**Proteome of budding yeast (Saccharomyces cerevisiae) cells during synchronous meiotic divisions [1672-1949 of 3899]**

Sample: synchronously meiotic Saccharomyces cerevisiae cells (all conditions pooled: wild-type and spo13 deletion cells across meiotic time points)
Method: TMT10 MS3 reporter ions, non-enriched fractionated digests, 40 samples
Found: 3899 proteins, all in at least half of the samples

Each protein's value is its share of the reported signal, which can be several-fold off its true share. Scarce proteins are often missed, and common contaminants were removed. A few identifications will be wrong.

| Gene | Name | Amount (ppm) | Found in |
| --- | --- | --- | --- |
| NAN1 | NET1-associated nuclear protein 1 | 73 | 40/40 |
| YGL108C | Uncharacterized protein YGL108C | 73 | 40/40 |
| IRC7 | Putative cystathionine beta-lyase | 73 | 40/40 |
| VID28 | GID complex subunit 5 | 73 | 40/40 |
| PHO2 | Regulatory protein PHO2 | 73 | 40/40 |
| MET5 | Sulfite reductase [NADPH] subunit beta | 73 | 40/40 |
| GRR1 | SCF E3 ubiquitin ligase complex F-box protein GRR1 | 72 | 40/40 |
| IFA38 | Very-long-chain 3-oxoacyl-CoA reductase | 72 | 40/40 |
| FTH1 | Iron transporter FTH1 | 72 | 40/40 |
| ALG9 | Alpha-1,2-mannosyltransferase ALG9 | 72 | 40/40 |
| MRT4 | Ribosome assembly factor MRT4 | 72 | 40/40 |
| MRPL50 | Large ribosomal subunit protein bL9m | 72 | 40/40 |
| QCR6 | Cytochrome b-c1 complex subunit 6, mitochondrial | 72 | 40/40 |
| YTM1 | Ribosome biogenesis protein YTM1 | 72 | 40/40 |
| ARD1 | N-terminal acetyltransferase A complex catalytic subunit ARD1 | 72 | 40/40 |
| YDL144C | Uncharacterized protein YDL144C | 72 | 40/40 |
| TOM71 | Protein TOM71 | 72 | 40/40 |
| COQ11 | MIOREX complex component 2 | 72 | 40/40 |
| SNX41 | Sorting nexin-41 | 71 | 40/40 |
| YHR127W | Uncharacterized protein YHR127W | 71 | 40/40 |
| CAP2 | F-actin-capping protein subunit beta | 71 | 40/40 |
| KRE6 | Beta-glucan synthesis-associated protein KRE6 | 71 | 39/40 |
| RPB5 | DNA-directed RNA polymerases I, II, and III subunit RPABC1 | 71 | 40/40 |
| PTK2 | Serine/threonine-protein kinase PTK2/STK2 | 71 | 40/40 |
| MST1 | Threonine--tRNA ligase, mitochondrial | 71 | 40/40 |
| YBR137W | UPF0303 protein YBR137W | 71 | 40/40 |
| MOG1 | Nuclear import protein MOG1 | 71 | 40/40 |
| YRO2 | Protein YRO2 | 71 | 40/40 |
| CDC21 | Thymidylate synthase | 71 | 40/40 |
| BNI1 | Protein BNI1 | 71 | 40/40 |
| SHE3 | SWI5-dependent HO expression protein 3 | 71 | 40/40 |
| DBP2 | ATP-dependent RNA helicase DBP2 | 70 | 40/40 |
| TIM54 | Mitochondrial import inner membrane translocase subunit TIM54 | 70 | 40/40 |
| NUP100 | Nucleoporin NUP100/NSP100 | 70 | 40/40 |
| MTR4 | ATP-dependent RNA helicase DOB1 | 70 | 40/40 |
| ASP1 | L-asparaginase 1 | 70 | 40/40 |
| MAD2 | Mitotic spindle checkpoint component MAD2 | 70 | 40/40 |
| FPR4 | FK506-binding protein 4 | 70 | 40/40 |
| RMD9 | RNA-binding protein RMD9, mitochondrial | 70 | 40/40 |
| TOM5 | Mitochondrial import receptor subunit TOM5 | 70 | 40/40 |
| CNA1 | Serine/threonine-protein phosphatase 2B catalytic subunit A1 | 70 | 40/40 |
| AIM10 | Probable proline--tRNA ligase, mitochondrial | 70 | 40/40 |
| HEM4 | Uroporphyrinogen-III synthase | 70 | 40/40 |
| FMS1 | Polyamine oxidase FMS1 | 70 | 40/40 |
| PFS1 | Prospore formation at selected spindle poles protein 1 | 70 | 38/40 |
| UMP1 | Proteasome maturation factor UMP1 | 69 | 40/40 |
| DGR2 | 2-deoxy-glucose resistant protein 2 | 69 | 40/40 |
| PRS2 | Ribose-phosphate pyrophosphokinase 2 | 69 | 40/40 |
| OSH3 | Oxysterol-binding protein homolog 3 | 69 | 40/40 |
| YHR097C | Uncharacterized protein YHR097C | 69 | 40/40 |
| SNX3 | Sorting nexin-3 | 69 | 40/40 |
| TKL2 | Transketolase 2 | 69 | 40/40 |
| SCS7 | Ceramide very long chain fatty acid hydroxylase SCS7 | 69 | 39/40 |
| RSA3 | Ribosome assembly protein 3 | 69 | 40/40 |
| BOS1 | Protein transport protein BOS1 | 69 | 40/40 |
| RRT5 | Regulator of rDNA transcription protein 5 | 68 | 34/40 |
| PTA1 | Pre-tRNA-processing protein PTA1 | 68 | 40/40 |
| TAF6 | SAGA complex/transcription factor TFIID complex subunit TAF6 | 68 | 40/40 |
| RPB11 | DNA-directed RNA polymerase II subunit RPB11 | 68 | 40/40 |
| CCS1 | Superoxide dismutase 1 copper chaperone | 68 | 40/40 |
| SFB2 | SED5-binding protein 2 | 68 | 40/40 |
| SPO23 | Sporulation protein 23 | 68 | 39/40 |
| RTN2 | Reticulon-like protein 2 | 68 | 40/40 |
| ROT2 | Glucosidase 2 subunit alpha | 67 | 40/40 |
| CHZ1 | Histone H2A.Z-specific chaperone CHZ1 | 67 | 40/40 |
| MEU1 | S-methyl-5'-thioadenosine phosphorylase | 67 | 40/40 |
| WTM2 | Transcriptional modulator WTM2 | 67 | 40/40 |
| GPI16 | GPI transamidase component GPI16 | 67 | 40/40 |
| CYR1 | Adenylate cyclase | 67 | 40/40 |
| SPT7 | SAGA complex subunit SPT7 | 67 | 40/40 |
| YPT6 | GTP-binding protein YPT6 | 67 | 40/40 |
| CMK1 | Calcium/calmodulin-dependent protein kinase I | 67 | 40/40 |
| RPN14 | 26S proteasome regulatory subunit RPN14 | 67 | 40/40 |
| YLR257W | Uncharacterized protein YLR257W | 67 | 40/40 |
| RPC53 | DNA-directed RNA polymerase III subunit RPC4 | 67 | 40/40 |
| DPH5 | Diphthine methyl ester synthase | 67 | 40/40 |
| RRP1 | Ribosomal RNA-processing protein 1 | 67 | 40/40 |
| FES1 | Hsp70 nucleotide exchange factor FES1 | 67 | 40/40 |
| CSC1 | Calcium permeable stress-gated cation channel 1 | 66 | 40/40 |
| ERP3 | Protein ERP3 | 66 | 40/40 |
| PTH2 | Peptidyl-tRNA hydrolase 2 | 66 | 40/40 |
| SSF2 | Ribosome biogenesis protein SSF2 | 66 | 40/40 |
| KCS1 | Inositol hexakisphosphate kinase 1 | 66 | 40/40 |
| TAF1 | Transcription initiation factor TFIID subunit 1 | 66 | 40/40 |
| BRR2 | Pre-mRNA-splicing helicase BRR2 | 66 | 40/40 |
| CTF4 | DNA polymerase alpha-binding protein | 66 | 40/40 |
| AAD16 | Putative aryl-alcohol dehydrogenase AAD16 | 66 | 40/40 |
| SMI1 | Cell wall assembly regulator SMI1 | 66 | 40/40 |
| LCB4 | Sphingoid long chain base kinase 4 | 66 | 40/40 |
| RPL33A | Large ribosomal subunit protein eL33A | 66 | 38/40 |
| CDC31 | Cell division control protein 31 | 65 | 40/40 |
| RAT1 | 5'-3' exoribonuclease 2 | 65 | 40/40 |
| TIM21 | Mitochondrial import inner membrane translocase subunit TIM21 | 65 | 40/40 |
| HBN1 | Putative nitroreductase HBN1 | 65 | 40/40 |
| SCW4 | Probable family 17 glucosidase SCW4 | 65 | 40/40 |
| TMA46 | Translation machinery-associated protein 46 | 65 | 40/40 |
| CGI121 | EKC/KEOPS complex subunit CGI121 | 65 | 40/40 |
| YJR149W | Putative nitronate monooxygenase | 65 | 40/40 |
| ERO1 | Endoplasmic oxidoreductin-1 | 65 | 40/40 |
| DAM1 | DASH complex subunit DAM1 | 65 | 34/40 |
| ARG8 | Acetylornithine aminotransferase, mitochondrial | 64 | 40/40 |
| GIR2 | Protein GIR2 | 64 | 40/40 |
| TMA64 | Translation machinery-associated protein 64 | 64 | 40/40 |
| YLR225C | Uncharacterized SVF1-like protein YLR225C | 64 | 40/40 |
| UBC4 | Ubiquitin-conjugating enzyme E2 4 | 64 | 40/40 |
| YGR273C | Uncharacterized protein YGR273C | 64 | 37/40 |
| MPE1 | Protein MPE1 | 64 | 40/40 |
| FDH2 | Truncated formate dehydrogenase 2 | 64 | 40/40 |
| ALG13 | UDP-N-acetylglucosamine transferase subunit ALG13 | 64 | 40/40 |
| IKS1 | Probable serine/threonine-protein kinase IKS1 | 64 | 40/40 |
| IKI3 | Elongator complex protein 1 | 64 | 40/40 |
| PCD1 | Peroxisomal coenzyme A diphosphatase 1, peroxisomal | 64 | 40/40 |
| MND1 | Meiotic nuclear division protein 1 | 64 | 40/40 |
| YPD1 | Phosphorelay intermediate protein YPD1 | 64 | 40/40 |
| YLR345W | Putative 6-phosphofructo-2-kinase/fructose-2,6-bisphosphatase YLR345W | 64 | 40/40 |
| ERV46 | ER-derived vesicles protein ERV46 | 64 | 40/40 |
| YMR252C | Uncharacterized protein YMR252C | 64 | 40/40 |
| YBL029C-A | UPF0768 protein YBL029C-A | 64 | 40/40 |
| SMD3 | Small nuclear ribonucleoprotein Sm D3 | 64 | 40/40 |
| SNU71 | U1 small nuclear ribonucleoprotein component SNU71 | 64 | 40/40 |
| MRP21 | Small ribosomal subunit protein bS21m | 64 | 40/40 |
| YJL045W | Succinate dehydrogenase [ubiquinone] flavoprotein subunit 2, mitochondrial | 64 | 40/40 |
| MRP51 | Small ribosomal subunit protein bS1m | 64 | 40/40 |
| NOP6 | Nucleolar protein 6 | 63 | 40/40 |
| HSE1 | Class E vacuolar protein-sorting machinery protein HSE1 | 63 | 40/40 |
| ARP7 | Actin-related protein 7 | 63 | 40/40 |
| COY1 | Protein CASP | 63 | 40/40 |
| RRP42 | Exosome complex component RRP42 | 63 | 40/40 |
| MDM20 | N-terminal acetyltransferase B complex subunit MDM20 | 63 | 40/40 |
| SDS23 | Protein SDS23 | 63 | 40/40 |
| EMC4 | ER membrane protein complex subunit 4 | 63 | 40/40 |
| KEL1 | Kelch repeat-containing protein 1 | 63 | 40/40 |
| MED4 | Mediator of RNA polymerase II transcription subunit 4 | 63 | 40/40 |
| RRP12 | Ribosomal RNA-processing protein 12 | 63 | 40/40 |
| MMT2 | Mitochondrial metal transporter 2 | 63 | 40/40 |
| CDS1 | Phosphatidate cytidylyltransferase | 63 | 40/40 |
| MPD1 | Protein disulfide-isomerase MPD1 | 62 | 40/40 |
| ERJ5 | ER-localized J domain-containing protein 5 | 62 | 40/40 |
| NUP60 | Nucleoporin NUP60 | 62 | 40/40 |
| CLA4 | Serine/threonine-protein kinase CLA4 | 62 | 40/40 |
| CEX1 | Cytoplasmic export protein 1 | 62 | 40/40 |
| RHO5 | GTP-binding protein RHO5 | 62 | 40/40 |
| MIX14 | Mitochondrial intermembrane space cysteine motif-containing protein MIX14 | 62 | 40/40 |
| CUE1 | Coupling of ubiquitin conjugation to ER degradation protein 1 | 62 | 40/40 |
| NUP188 | Nucleoporin NUP188 | 62 | 40/40 |
| BEM4 | GTPase-GDP dissociation stimulator BEM4 | 62 | 40/40 |
| YDR415C | Probable aminopeptidase YDR415C | 62 | 40/40 |
| VPS35 | Vacuolar protein sorting-associated protein 35 | 62 | 40/40 |
| PST1 | Cell wall mannoprotein PST1 | 62 | 40/40 |
| SNF2 | Transcription regulatory protein SNF2 | 62 | 40/40 |
| ENP2 | Ribosome biogenesis protein ENP2 | 62 | 40/40 |
| SEC66 | Translocation protein SEC66 | 61 | 40/40 |
| REC114 | Meiotic recombination protein REC114 | 61 | 40/40 |
| RBG1 | Ribosome-interacting GTPase 1 | 61 | 40/40 |
| RNQ1 | [PIN+] prion protein RNQ1 | 61 | 40/40 |
| RPB10 | DNA-directed RNA polymerases I, II, and III subunit RPABC5 | 61 | 40/40 |
| TFB1 | General transcription and DNA repair factor IIH subunit TFB1 | 61 | 40/40 |
| VPS17 | Vacuolar protein sorting-associated protein 17 | 61 | 40/40 |
| GIP2 | GLC7-interacting protein 2 | 61 | 40/40 |
| RRP45 | Exosome complex component RRP45 | 61 | 40/40 |
| POL1 | DNA polymerase alpha catalytic subunit A | 61 | 40/40 |
| MRPS18 | Small ribosomal subunit protein uS11m | 60 | 40/40 |
| INO80 | Chromatin-remodeling ATPase INO80 | 60 | 40/40 |
| SWP1 | Dolichyl-diphosphooligosaccharide--protein glycosyltransferase subunit SWP1 | 60 | 40/40 |
| PDE1 | 3',5'-cyclic-nucleotide phosphodiesterase 1 | 60 | 40/40 |
| CIC1 | Proteasome-interacting protein CIC1 | 60 | 40/40 |
| BZZ1 | Protein BZZ1 | 60 | 40/40 |
| PHO13 | 4-nitrophenylphosphatase | 60 | 40/40 |
| SOL1 | 6-phosphogluconolactonase-like protein 1 | 60 | 40/40 |
| BUD13 | Pre-mRNA-splicing factor CWC26 | 60 | 40/40 |
| HMX1 | Heme-binding protein HMX1 | 60 | 40/40 |
| NOP10 | H/ACA ribonucleoprotein complex subunit NOP10 | 60 | 40/40 |
| AIM46 | Altered inheritance of mitochondria protein 46, mitochondrial | 60 | 40/40 |
| ARC19 | Actin-related protein 2/3 complex subunit 4 | 60 | 40/40 |
| ERP4 | Protein ERP4 | 60 | 40/40 |
| YBL055C | Deoxyribonuclease Tat-D | 60 | 40/40 |
| FSH3 | Family of serine hydrolases 3 | 59 | 40/40 |
| LSM4 | LSM complex subunit LSM4 | 59 | 40/40 |
| GTB1 | Glucosidase 2 subunit beta | 59 | 40/40 |
| NUP170 | Nucleoporin NUP170 | 59 | 40/40 |
| GLO4 | Hydroxyacylglutathione hydrolase, mitochondrial | 59 | 40/40 |
| GON7 | EKC/KEOPS complex subunit GON7 | 59 | 40/40 |
| MDV1 | Mitochondrial division protein 1 | 59 | 40/40 |
| TYW1 | S-adenosyl-L-methionine-dependent tRNA 4-demethylwyosine synthase | 59 | 40/40 |
| WWM1 | WW domain-containing protein WWM1 | 59 | 40/40 |
| MPS3 | Spindle pole body assembly component MPS3 | 59 | 40/40 |
| CSR1 | Phosphatidylinositol transfer protein CSR1 | 59 | 40/40 |
| RSM27 | Small ribosomal subunit protein mS33 | 59 | 40/40 |
| MUK1 | Protein MUK1 | 59 | 40/40 |
| SCS22 | Vesicle-associated membrane protein-associated protein SCS22 | 59 | 30/40 |
| KHA1 | K(+)/H(+) antiporter 1 | 59 | 40/40 |
| EAF3 | Chromatin modification-related protein EAF3 | 59 | 40/40 |
| CHD1 | Chromo domain-containing protein 1 | 59 | 40/40 |
| MCT1 | Malonyl CoA-acyl carrier protein transacylase, mitochondrial | 59 | 40/40 |
| CAK1 | Serine/threonine-protein kinase CAK1 | 59 | 40/40 |
| PRR1 | Serine/threonine-protein kinase PRR1 | 59 | 40/40 |
| RBA50 | RNA polymerase II-associated protein RBA50 | 58 | 40/40 |
| RQC1 | Ribosome quality control complex subunit 1 | 58 | 40/40 |
| YFL040W | Probable metabolite transport protein YFL040W | 58 | 35/40 |
| HMG2 | 3-hydroxy-3-methylglutaryl-coenzyme A reductase 2 | 58 | 40/40 |
| ARL1 | ADP-ribosylation factor-like protein 1 | 58 | 40/40 |
| ATP10 | Mitochondrial ATPase complex subunit ATP10 | 58 | 40/40 |
| BNR1 | BNI1-related protein 1 | 58 | 40/40 |
| FCP1 | RNA polymerase II subunit A C-terminal domain phosphatase | 58 | 40/40 |
| PRP2 | Pre-mRNA-splicing factor ATP-dependent RNA helicase-like protein PRP2 | 57 | 40/40 |
| YKL063C | Uncharacterized protein YKL063C | 57 | 40/40 |
| RPC37 | DNA-directed RNA polymerase III subunit RPC5 | 57 | 40/40 |
| RQC2 | Ribosome quality control complex subunit 2 | 57 | 40/40 |
| ISU1 | Iron sulfur cluster assembly protein 1, mitochondrial | 57 | 40/40 |
| TVP18 | Golgi apparatus membrane protein TVP18 | 57 | 40/40 |
| PAN5 | 2-dehydropantoate 2-reductase | 57 | 40/40 |
| EAF1 | Chromatin modification-related protein EAF1 | 57 | 40/40 |
| SET5 | Histone-lysine N-methyltransferase SET5 | 57 | 40/40 |
| TRI1 | Protein TRI1 | 57 | 40/40 |
| BET4 | Geranylgeranyl transferase type-2 subunit alpha | 57 | 40/40 |
| HDA1 | Histone deacetylase HDA1 | 57 | 40/40 |
| CMS1 | Protein CMS1 | 57 | 40/40 |
| GRH1 | GRASP65 homolog protein 1 | 57 | 40/40 |
| IXR1 | Intrastrand cross-link recognition protein | 57 | 40/40 |
| CCA1 | CCA tRNA nucleotidyltransferase, mitochondrial | 57 | 40/40 |
| TRP4 | Anthranilate phosphoribosyltransferase | 56 | 40/40 |
| ADD37 | Alpha1-proteinase inhibitor-degradation deficient protein 37 | 56 | 39/40 |
| NUM1 | Nuclear migration protein NUM1 | 56 | 40/40 |
| OST1 | Dolichyl-diphosphooligosaccharide--protein glycosyltransferase subunit 1 | 56 | 40/40 |
| SMB1 | Small nuclear ribonucleoprotein-associated protein B | 56 | 40/40 |
| YKL069W | Free methionine-R-sulfoxide reductase | 56 | 40/40 |
| REC8 | Meiotic recombination protein REC8 | 56 | 40/40 |
| SXM1 | Importin beta SMX1 | 56 | 40/40 |
| VPS74 | Vacuolar protein sorting-associated protein 74 | 56 | 40/40 |
| YNL195C | Uncharacterized protein YNL195C | 56 | 40/40 |
| DAP2 | Dipeptidyl aminopeptidase B | 56 | 40/40 |
| UBC8 | Ubiquitin-conjugating enzyme E2-24 kDa | 56 | 40/40 |
| BRE1 | E3 ubiquitin-protein ligase BRE1 | 56 | 40/40 |
| SSU72 | RNA polymerase II subunit A C-terminal domain phosphatase SSU72 | 56 | 40/40 |
| PIH1 | Protein interacting with Hsp90 1 | 56 | 40/40 |
| HST2 | NAD-dependent protein deacetylase HST2 | 56 | 40/40 |
| LSB1 | LAS seventeen-binding protein 1 | 56 | 40/40 |
| NCE103 | Carbonic anhydrase | 56 | 40/40 |
| STU1 | Protein STU1 | 56 | 40/40 |
| STE11 | Serine/threonine-protein kinase STE11 | 55 | 40/40 |
| HSM3 | DNA mismatch repair protein HSM3 | 55 | 40/40 |
| SNF12 | Transcription regulatory protein SNF12 | 55 | 40/40 |
| YPR098C | Uncharacterized mitochondrial outer membrane protein YPR098C | 55 | 40/40 |
| RET1 | DNA-directed RNA polymerase III subunit RPC2 | 55 | 40/40 |
| USO1 | Intracellular protein transport protein USO1 | 55 | 40/40 |
| IMP2' | Sugar utilization regulatory protein IMP2 | 55 | 40/40 |
| YHI9 | Uncharacterized isomerase YHI9 | 55 | 40/40 |
| DCI1 | Delta(3,5)-Delta(2,4)-dienoyl-CoA isomerase | 55 | 40/40 |
| AFG1 | Protein AFG1 | 55 | 40/40 |
| MPT5 | Suppressor protein MPT5 | 55 | 21/40 |
| PRP8 | Pre-mRNA-splicing factor 8 | 55 | 40/40 |
| MRPL27 | Large ribosomal subunit protein mL41 | 55 | 40/40 |
| DMA2 | E3 ubiquitin-protein ligase DMA2 | 54 | 40/40 |
| BOL3 | BolA-like protein 3 | 54 | 40/40 |
| DUG2 | Probable di- and tripeptidase DUG2 | 54 | 40/40 |
| NTO1 | NuA3 HAT complex component NTO1 | 54 | 40/40 |
| RPA43 | DNA-directed RNA polymerase I subunit RPA43 | 54 | 40/40 |
| DID4 | DOA4-independent degradation protein 4 | 54 | 40/40 |
| MTF2 | Mitochondrial translation factor 2 | 54 | 40/40 |
| RER1 | Protein RER1 | 54 | 32/40 |
| CDC1 | Cell division control protein 1 | 54 | 40/40 |
| SEC5 | Exocyst complex component SEC5 | 54 | 40/40 |
| GCD2 | Translation initiation factor eIF2B subunit delta | 54 | 40/40 |
| ERG7 | Lanosterol synthase ERG7 | 54 | 40/40 |
| ERG12 | Mevalonate kinase | 53 | 40/40 |
| AIM39 | Altered inheritance of mitochondria protein 39, mitochondrial | 53 | 40/40 |
| DPB3 | DNA polymerase epsilon subunit C | 53 | 40/40 |
| EFM1 | Protein-lysine N-methyltransferase EFM1 | 53 | 40/40 |
| NUP84 | Nucleoporin NUP84 | 53 | 40/40 |
| HMO1 | High mobility group protein 1 | 53 | 40/40 |
| TOA1 | Transcription initiation factor IIA large subunit | 53 | 40/40 |
| CYT2 | Holocytochrome-c1 synthase | 53 | 40/40 |
| YSC84 | Protein YSC84 | 53 | 38/40 |
| CNB1 | Calcineurin subunit B | 53 | 40/40 |
| TOA2 | Transcription initiation factor IIA subunit 2 | 53 | 40/40 |
| UTP10 | U3 small nucleolar RNA-associated protein 10 | 53 | 40/40 |
| SPC1 | Signal peptidase complex subunit 1 | 52 | 40/40 |
| RMD5 | E3 ubiquitin-protein ligase RMD5 | 52 | 40/40 |